## Homo sapiens EIF2B5 Translation initiation factor eIF2B subunit epsilon (entries 1 to 233 of 700)

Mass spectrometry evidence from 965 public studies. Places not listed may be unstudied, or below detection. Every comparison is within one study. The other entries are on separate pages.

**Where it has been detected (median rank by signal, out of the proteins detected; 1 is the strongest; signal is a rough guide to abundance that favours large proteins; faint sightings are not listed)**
- IMR-32 cells | no. 570 of 3200 (1 study)
- NCI-H660 cells | no. 1100 of 9500 (1 study)
- MCF7-TR cells | no. 700 of 3100 (1 study)
- CD8+ CAR-T cells | no. 1200 of 6400 (1 study)
- HL-60 cells | no. 1100 of 5400 (5 studies, 690 to 2100)
- medulloblastoma tumor | no. 1400 of 8300 (1 study)
- limbal epithelial stem cells | no. 1000 of 4100 (1 study)
- SaOS-2 cells | no. 1300 of 7000 (1 study)
- imBMEP-A cells | no. 950 of 3500 (1 study)
- lymphoma cell lines | no. 1500 of 9100 (1 study)
- blood | no. 940 of 3400 (1 study)
- SW1463 cells | no. 1500 of 8600 (1 study)
- sperm | no. 1100 of 5000 (5 studies, 920 to 2000)
- low-grade serous ovarian cancer cells | no. 970 of 3400 (1 study)
- HEK293A cells | no. 1100 of 4400 (1 study)
- OCI cells | no. 910 of 2900 (1 study)
- QBI-293 cells | no. 1500 of 7000 (1 study)
- MFM223 and MDA-MB-231 cells | no. 1500 of 6900 (1 study)
- MNT-1 cells | no. 1300 of 5800 (2 studies, 1100 to 1600)
- SK-BR-3 cells | no. 1300 of 5600 (3 studies, 920 to 1600)
- Flp-In 293 cells | no. 1600 of 7700 (1 study)
- CHP-212 cells | no. 780 of 1900 (1 study)
- patient-derived glioblastoma cells | no. 1100 of 4100 (1 study)
- trophectoderm-like cells | no. 1700 of 8600 (1 study)
- osteosarcoma cells | no. 1500 of 7100 (1 study)
- A673 cells | no. 1400 of 5900 (2 studies, 1300 to 1500)
- PSN1 cells | no. 1700 of 8900 (1 study)
- hematopoietic stem cells | no. 1100 of 3500 (1 study)
- neural stem cells | no. 1700 of 8400 (2 studies, 1200 to 2200)
- COR-L24 cells | no. 1700 of 8500 (1 study)
- HEK293 Flp-In cells | no. 1700 of 8400 (1 study)
- cancer-associated fibroblasts | no. 1500 of 6700 (2 studies, 1500 to 1600)
- GSC456 glioblastoma stem cells | no. 1600 of 7000 (1 study)
- KCNR cells | no. 1800 of 8700 (1 study)
- exocrine pancreas | no. 1500 of 5800 (2 studies, 1200 to 1700)
- SK-MEL-147 cells | no. 1800 of 8000 (1 study)
- HCCLM3 cells | no. 1500 of 5800 (1 study)
- H441 cells | no. 1700 of 7700 (2 studies, 1700 to 1800)
- 1321N1 cells | no. 2100 of 11000 (1 study)
- LNCaP cells | no. 1500 of 6100 (6 studies, 1100 to 3300)
- MEG-01 cells | no. 1700 of 7300 (2 studies, 1400 to 2000)
- umbilical vein endothelial cells | no. 1500 of 5900 (3 studies, 1400 to 2200)
- medulloblastoma | no. 1800 of 7700 (2 studies, 1400 to 2200)
- K562 cells | no. 1600 of 5900 (23 studies, middle half 1300 to 1900)
- SNU-387 cells | no. 1600 of 6300 (2 studies, 1200 to 2000)
- SCC13 cells | no. 1400 of 4400 (1 study)
- Ramos cells | no. 1400 of 4500 (5 studies, 1200 to 3000)
- SK-MEL-2 cells | no. 1700 of 6600 (1 study)
- cultured cancer cells | no. 1900 of 8300 (1 study)
- LP-1 cells | no. 1900 of 8100 (1 study)
- Burkitt lymphoma tumor | no. 1500 of 4900 (1 study)
- SW480 cells | no. 1800 of 7400 (6 studies, 1500 to 2900)
- giant cell tumor of bone cells | no. 1800 of 7000 (1 study)
- iPSC-derived neurons | no. 1700 of 6800 (6 studies, 1400 to 3200)
- CD8+ T cells | no. 1200 of 2900 (1 study)
- colon organoids | no. 1600 of 5400 (2 studies, 1500 to 1700)
- U1 cells (Homo sapiens with Human immunodeficiency virus 1) | no. 1700 of 6400 (1 study)
- HCT-15 cells | no. 1600 of 5400 (1 study)
- HAP1 cells | no. 1800 of 7000 (12 studies, middle half 1500 to 2200)
- MCF10A cells | no. 1700 of 6000 (8 studies, middle half 1300 to 2100)
- OVSAHO cells | no. 1500 of 5000 (1 study)
- BLM cells | no. 1900 of 7700 (1 study)
- retinal pigment epithelium | no. 1800 of 7100 (1 study)
- pericytes | no. 1800 of 6500 (1 study)
- cervical squamous cell carcinoma cells | no. 1700 of 6300 (1 study)
- colon goblet cells | no. 1800 of 6800 (1 study)
- K029A cells | no. 1800 of 6600 (1 study)
- DAOY cells | no. 1700 of 5900 (2 studies, 1200 to 2200)
- patient-derived tumoroids | no. 1800 of 6600 (1 study)
- NB1 cells | no. 2000 of 8300 (2 studies, 1900 to 2200)
- LX-2 cells | no. 1900 of 7300 (2 studies, 990 to 2800)
- bone marrow reticulocytes | no. 930 of 1700 (1 study)
- Panc-1 cells | no. 1800 of 6600 (5 studies, 1200 to 2100)
- Mast97 cells | no. 2100 of 8700 (1 study)
- H1299 cells | no. 1900 of 7300 (3 studies, 1500 to 2100)
- lung adenocarcinoma cells | no. 1900 of 7100 (2 studies, 1600 to 2200)
- SK-N-BE(2)-C cells | no. 1600 of 4700 (1 study)
- A2780 cells | no. 1900 of 7300 (3 studies, 1600 to 2500)
- HK-2 cells | no. 1600 of 4600 (2 studies, 980 to 2100)
- CaOV3 cells | no. 1600 of 5000 (1 study)
- WaGa cells (Homo sapiens with Merkel cell polyomavirus) | no. 1500 of 4200 (1 study)
- OECM-1 cells | no. 1900 of 6700 (1 study)
- kidney tubules | no. 1600 of 5000 (1 study)
- THP-1 cells (Homo sapiens with Semliki Forest virus) | no. 1600 of 4900 (1 study)
- MKL-1 cells (Homo sapiens with Merkel cell polyomavirus) | no. 1400 of 3900 (1 study)
- iPSC-derived neural cells | no. 2100 of 8300 (1 study)
- RPMI-8226 cells | no. 1800 of 6200 (2 studies, 1700 to 2000)
- reticulocytes | no. 790 of 1200 (1 study)
- aortic endothelial cells | no. 2200 of 8600 (1 study)
- A431 cells | no. 2100 of 7900 (3 studies, 2000 to 2500)
- induced neurons | no. 1800 of 6200 (5 studies, 1200 to 2400)
- BEAS-2B cells | no. 1700 of 5100 (2 studies, 910 to 2400)
- PC-3 cells | no. 1800 of 6000 (8 studies, middle half 1400 to 2400)
- intestinal epithelial cell monolayers | no. 1700 of 5500 (1 study)
- enteroids | no. 1900 of 6300 (1 study)
- JHOC-5 cells | no. 2000 of 6900 (2 studies, 1800 to 2100)
- articular chondrocytes | no. 2000 of 7200 (1 study)
- iPSC-derived midbrain progenitor cells | no. 1900 of 6700 (1 study)
- OPM-2 cells | no. 2100 of 8100 (1 study)
- iPSC-derived retinal pigment epithelium | no. 2100 of 7600 (1 study)
- skin tumor | no. 1900 of 6500 (1 study)
- UM-UC-3 cells | no. 1500 of 4100 (2 studies, 1300 to 1700)
- cholangiocytes | no. 2100 of 7500 (1 study)
- SK-N-BE(2) cells | no. 1900 of 6600 (2 studies, 1800 to 2000)
- 143B cells | no. 1600 of 4500 (1 study)
- U251 cells | no. 2000 of 6600 (2 studies, 1600 to 2300)
- 1BR3-hTERT cells | no. 2100 of 7400 (1 study)
- RD cells | no. 2100 of 7700 (2 studies, 1800 to 2400)
- pancreatic islets | no. 1600 of 4700 (3 studies, 1500 to 2500)
- T24 cells | no. 1800 of 5700 (3 studies, 1400 to 2500)
- GAMG cells | no. 2000 of 7000 (2 studies, 1800 to 2200)
- placenta barrier model | no. 2000 of 7000 (1 study)
- SW620 cells | no. 2000 of 6700 (4 studies, 1700 to 2100)
- LM2 cells | no. 2100 of 7400 (1 study)
- LS1034 cells | no. 2200 of 7900 (1 study)
- prostate tumor orthograft (Homo sapiens with Mus musculus) | no. 1300 of 3000 (1 study)
- bladder cancer cell lines | no. 1700 of 4900 (1 study)
- HepAD38 cells | no. 1600 of 4400 (1 study)
- SET-2 cells | no. 1900 of 5900 (1 study)
- Calu-3 cells (Homo sapiens with Severe acute respiratory syndrome coronavirus 2) | no. 2100 of 7400 (4 studies, 1500 to 3000)
- A375R cells | no. 1800 of 5600 (1 study)
- KM12 cells | no. 2000 of 6700 (1 study)
- endothelial cells | no. 1600 of 4300 (1 study)
- MDA-MB-468 cells | no. 1800 of 5600 (5 studies, 1400 to 2300)
- EGI-1 cells | no. 1900 of 5800 (1 study)
- MIA PaCa-2 cells | no. 1900 of 6100 (9 studies, middle half 1600 to 2000)
- Huh7 cells (Homo sapiens with MERS coronavirus) | no. 2100 of 6900 (1 study)
- BT-474 cells | no. 1900 of 5800 (4 studies, 1800 to 2500)
- neuroepithelial stem cells | no. 1400 of 3200 (1 study)
- brain endothelial cells | no. 2300 of 8500 (1 study)
- U2OS cells | no. 1800 of 5200 (18 studies, middle half 1300 to 2300)
- HFFF-TERT fibroblasts (Homo sapiens with human cytomegalovirus) | no. 1900 of 5800 (1 study)
- colorectal cancer organoids | no. 2000 of 6300 (2 studies, 1500 to 2500)
- Kasumi-1 cells | no. 1700 of 4500 (3 studies, 1500 to 2000)
- cardiac endothelial cells | no. 2300 of 8400 (1 study)
- LPS141 cells | no. 2000 of 6600 (1 study)
- skin fibroblasts | no. 1600 of 4300 (6 studies, 920 to 2800)
- esophagus | no. 1900 of 5800 (3 studies, 1700 to 3000)
- MM.1S cells | no. 1900 of 5600 (8 studies, middle half 1500 to 2600)
- SNU-C5 cells (Homo sapiens with Escherichia coli) | no. 2400 of 9100 (1 study)
- T-REx-293 cells | no. 2100 of 7100 (2 studies, 1800 to 2400)
- SK-N-BE(2) cells (Homo sapiens with Human alphaherpesvirus 3) | no. 1900 of 5600 (1 study)
- MDA-MB-231-LM2 cells | no. 1900 of 5600 (1 study)
- glioblastoma cells | no. 2100 of 6800 (4 studies, 1600 to 2300)
- HEK293 cells | no. 2000 of 6400 (41 studies, middle half 1700 to 2300)
- HEL92.1.7 cells | no. 1900 of 5800 (1 study)
- organotypic epidermis | no. 2100 of 6700 (1 study)
- SK-MEL-28 cells | no. 2100 of 7000 (2 studies, 1700 to 2500)
- SH-SY5Y cells | no. 2200 of 7500 (12 studies, middle half 2100 to 2500)
- pericytes (Homo sapiens with Human immunodeficiency virus 1 with Severe acute respiratory syndrome coronavirus 2) | no. 2100 of 6500 (1 study)
- T47D cells | no. 1800 of 4800 (7 studies, 700 to 2600)
- UPMM2 cells | no. 1400 of 3000 (1 study)
- osteoblasts | no. 2200 of 7100 (1 study)
- bone marrow stromal stem cells | no. 1600 of 3700 (1 study)
- endothelial colony forming cells | no. 2300 of 8300 (1 study)
- BE(2)-C cells | no. 1900 of 5400 (2 studies, 1800 to 2000)
- prostate cancer organoids | no. 2200 of 7100 (1 study)
- MAST109 cells | no. 2400 of 8700 (1 study)
- placental villi (Homo sapiens with Zika virus) | no. 1500 of 3200 (1 study)
- MCF7 and T47D cells | no. 2200 of 7400 (1 study)
- MDA-MB-231 cells | no. 1800 of 4700 (34 studies, middle half 1500 to 2100)
- SK-MEL-239 cells | no. 1800 of 4700 (1 study)
- blood outgrowth endothelial cells | no. 2400 of 8300 (1 study)
- THP-1 cells | no. 1800 of 4600 (18 studies, middle half 1400 to 2200)
- fibroblasts | no. 2200 of 7000 (4 studies, 1100 to 3000)
- MO3.13 cells | no. 1500 of 3200 (1 study)
- iPSC-derived neuronal cells | no. 2300 of 7600 (1 study)
- jejunal enteroids | no. 2100 of 6700 (1 study)
- exocrine pancreas parenchyma | no. 2000 of 5900 (1 study)
- NCI-H1975 cells | no. 1900 of 5500 (2 studies, 1800 to 2100)
- pericytes (Homo sapiens with Severe acute respiratory syndrome coronavirus 2) | no. 2100 of 6500 (1 study)
- primary hepatocytes | no. 1900 of 5400 (2 studies, 1800 to 2000)
- OCI-AML3 cells | no. 1700 of 4300 (3 studies, 1700 to 2600)
- D283 Med cells | no. 2600 of 9600 (1 study)
- lung endothelial cells | no. 2400 of 8500 (1 study)
- H4 neuroglioma cells | no. 1600 of 3500 (1 study)
- HD-MB03 cells | no. 1700 of 4300 (2 studies, 1400 to 2100)
- 92-1 cells | no. 1400 of 2900 (1 study)
- TT cells | no. 2400 of 8100 (1 study)
- KG-1 cells | no. 2100 of 6000 (1 study)
- SNU-C5 cells | no. 2400 of 8000 (1 study)
- Huh1 cells | no. 2000 of 5900 (2 studies, 1600 to 2400)
- Ewing sarcoma cells | no. 2300 of 7300 (1 study)
- placental villi | no. 1500 of 3200 (1 study)
- liver endothelial cells | no. 2400 of 8400 (1 study)
- anterior lens capsule | no. 2000 of 5500 (1 study)
- dentate gyrus | no. 1900 of 4900 (1 study)
- LN-229 cells | no. 1400 of 2900 (1 study)
- TEX cells | no. 2200 of 6800 (1 study)
- T cells | no. 1900 of 4800 (4 studies, 1300 to 3700)
- fibroblasts (Homo sapiens with human cytomegalovirus) | no. 2200 of 6600 (1 study)
- HUVEC | no. 2200 of 6500 (5 studies, 2000 to 2400)
- Huh7 cells (Homo sapiens with SARS coronavirus) | no. 2200 of 6500 (1 study)
- KURAMOCHI cells | no. 1900 of 5100 (1 study)
- bone marrow mesenchymal stem cells | no. 2000 of 5500 (2 studies, 1900 to 2200)
- NCI-H929 cells | no. 2500 of 8500 (1 study)
- UPMD2 cells | no. 1500 of 3200 (1 study)
- UPMM3 cells | no. 1500 of 3200 (1 study)
- NT2-D1 cells | no. 1900 of 4800 (1 study)
- gingival fibroblasts (Homo sapiens with Human alphaherpesvirus 1) | no. 2000 of 5200 (1 study)
- BJ-5ta cells | no. 2200 of 6400 (1 study)
- Jurkat cells | no. 2200 of 6500 (13 studies, middle half 1900 to 2500)
- skin organoid epidermis | no. 2300 of 7100 (1 study)
- KM12L4a cells | no. 2100 of 5600 (1 study)
- differentiated neurons | no. 1600 of 3200 (1 study)
- coronary artery endothelial cells | no. 1900 of 4800 (1 study)
- NIH:OVCAR-3 cells | no. 1900 of 4900 (1 study)
- THP-1 macrophages | no. 1900 of 4900 (7 studies, 800 to 4400)
- OE19 cells | no. 1600 of 3200 (1 study)
- HMy2.C1R cells | no. 2400 of 7700 (1 study)
- MRC-5 cells | no. 1600 of 3500 (1 study)
- ES-2 cells | no. 1900 of 4800 (1 study)
- HEK293T cells | no. 2100 of 5800 (35 studies, middle half 1700 to 2800)
- lentoid bodies | no. 2600 of 8700 (1 study)
- liver sinusoidal endothelial cells | no. 2300 of 6800 (1 study)
- ARPE-19 cells | no. 2200 of 6600 (2 studies, 1200 to 3300)
- H460 cells | no. 1900 of 4800 (2 studies, 1800 to 2100)
- valve interstitial cells | no. 2400 of 7600 (1 study)
- KYSE-270 cells | no. 2500 of 8300 (1 study)
- glioma stem cells | no. 2600 of 8500 (2 studies, 1600 to 3600)
- 22Rv1 cells | no. 2100 of 5600 (6 studies, 1500 to 3200)
- liver spheroids | no. 2100 of 5900 (1 study)
- BT40 cells | no. 1900 of 4600 (1 study)
- N/TERT keratinocytes | no. 1900 of 4700 (1 study)
- KM12C cells | no. 2300 of 6800 (1 study)
- SKOV3-IP1 cells | no. 2200 of 6300 (1 study)
- SK-OV-3 cells | no. 2000 of 4800 (3 studies, 1900 to 2000)
- A549 cells (Homo sapiens with Influenza B virus) | no. 2000 of 5300 (1 study)
- hTERT RPE-1 cells | no. 2400 of 7100 (3 studies, 2000 to 3000)
- HBEC3-KT cells | no. 1900 of 4600 (1 study)
- HepG2 cells | no. 2300 of 6700 (17 studies, middle half 2000 to 2700)
- 293T cells | no. 2500 of 7600 (1 study)
- 293T cells (Homo sapiens with Severe acute respiratory syndrome coronavirus 2) | no. 2500 of 7600 (1 study)